## Saccharomyces cerevisiae TY1B-PR3 – Transposon Ty1-PR3 Gag-Pol polyprotein [P0C2J1]

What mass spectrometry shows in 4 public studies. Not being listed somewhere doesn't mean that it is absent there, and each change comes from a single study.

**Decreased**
* chromatin fraction of alpha-factor G1-arrested Saccharomyces cerevisiae cells | Zeocin vs untreated, in wild-type cells | 1.7x (n=3)
* Saccharomyces cerevisiae cells | strain YSy764 vs wild-type BY4741, both in SC medium | 1.6x (n=3)

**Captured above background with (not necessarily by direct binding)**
* anti-HA pull-downs from Saccharomyces cerevisiae cell lysates | HA-PUB1 WT pull-down vs background control pull-down | 4.4x (n=5)

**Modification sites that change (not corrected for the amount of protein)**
* S1004 phosphorylation (P0C2J1): Saccharomyces cerevisiae BY4741 cells | starvation vs exponential growth | 3x higher (n=2)
* S1081 phosphorylation (P0C2J1): Saccharomyces cerevisiae BY4741 cells | starvation vs exponential growth | 3.8x lower (n=2)
* S1093 phosphorylation (P0C2J1): Saccharomyces cerevisiae BY4741 cells | starvation vs exponential growth | 1.9x higher (n=2)
* S1095 phosphorylation (P0C2J1): Saccharomyces cerevisiae BY4741 cells | starvation vs exponential growth | 5.7x lower (n=2)
* S1099 phosphorylation (P0C2J1): Saccharomyces cerevisiae BY4741 cells | starvation vs exponential growth | 1.8x lower (n=2)
* S1105 phosphorylation (P0C2J1): Saccharomyces cerevisiae BY4741 cells | starvation vs exponential growth | 3.5x lower (n=2)
* S1162 phosphorylation (P0C2J1): Saccharomyces cerevisiae BY4741 cells | starvation vs exponential growth | 1.8x lower (n=2)
* S1508 phosphorylation (P0C2J1): Saccharomyces cerevisiae BY4741 cells | starvation vs exponential growth | 2.1x higher (n=2)
* S255 phosphorylation (P0C2J1): Saccharomyces cerevisiae BY4741 cells | starvation vs exponential growth | 2.3x higher (n=2)
* S371 phosphorylation (P0C2J1): Saccharomyces cerevisiae BY4741 cells | starvation vs exponential growth | 2.4x higher (n=2)
* S373 phosphorylation (P0C2J1): Saccharomyces cerevisiae BY4741 cells | starvation vs exponential growth | 5x higher (n=2)
* S956 phosphorylation (P0C2J1): Saccharomyces cerevisiae BY4741 cells | starvation vs exponential growth | 2.2x higher (n=2)
* S993 phosphorylation (P0C2J1): Saccharomyces cerevisiae BY4741 cells | starvation vs exponential growth | quantified only in Exponential (n=2)
* T1006 phosphorylation (P0C2J1): Saccharomyces cerevisiae BY4741 cells | starvation vs exponential growth | 2.8x higher (n=2)
* T40 phosphorylation (P0C2J1): Saccharomyces cerevisiae BY4741 cells | starvation vs exponential growth | 3.2x higher (n=2)
* T405 phosphorylation (P0C2J1): Saccharomyces cerevisiae BY4741 cells | starvation vs exponential growth | 5.6x higher (n=2)
* T422 phosphorylation (P0C2J1): Saccharomyces cerevisiae BY4741 cells | starvation vs exponential growth | 11x higher (n=2)